**CD630_23730 – CstA-like carbon starvation protein, Clostridioides difficile**

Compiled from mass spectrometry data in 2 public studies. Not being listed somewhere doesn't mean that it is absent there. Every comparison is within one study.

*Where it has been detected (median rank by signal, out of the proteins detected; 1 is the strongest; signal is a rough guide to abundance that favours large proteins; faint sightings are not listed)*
- cultured cells: no. 950 of 1900 (1 study)

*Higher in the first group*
- spores vs vegetative cells [spores of Clostridioides difficile 630 vs vegetative cells of Clostridioides difficile 630 grown in culture]: 23× (n=3)

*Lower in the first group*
- co-culture with Agathobacter rectalis vs mono-culture [Clostridioides difficile 630 grown anaerobically in mGAM medium]: quantified only in mono-culture (n=4)